Candida albicans ETR1 enoyl-[acyl-carrier-protein] reductase [A0A1D8PIW1]

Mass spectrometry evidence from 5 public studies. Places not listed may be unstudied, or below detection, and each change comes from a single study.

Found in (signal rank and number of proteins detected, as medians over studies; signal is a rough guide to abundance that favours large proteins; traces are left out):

- cultured cells [rank 620 of 3600 (3 studies, 560 to 1100)]
- bone marrow-derived macrophages (Mus musculus with Candida albicans) [rank 2300 of 9300 (1 study)]

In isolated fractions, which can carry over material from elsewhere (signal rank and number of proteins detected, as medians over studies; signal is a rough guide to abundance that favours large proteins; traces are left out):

- cultured cells, mitochondria [rank 170 of 2000 (1 study)]